MAGOHB, Protein mago nashi homolog 2, Bos taurus [Q0VC92]

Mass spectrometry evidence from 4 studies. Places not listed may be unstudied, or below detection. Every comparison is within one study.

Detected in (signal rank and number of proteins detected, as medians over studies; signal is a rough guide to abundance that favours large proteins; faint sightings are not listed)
• myoblasts	no. 750 of 4800 (1 study)
• MDBK cells (Bos taurus with Caprine alphaherpesvirus 1)	no. 1300 of 3100 (1 study)
• MDBK cells	no. 1300 of 3100 (1 study)
• rumen epithelium	no. 1900 of 3000 (1 study)
• kidney	no. 2700 of 5200 (1 study)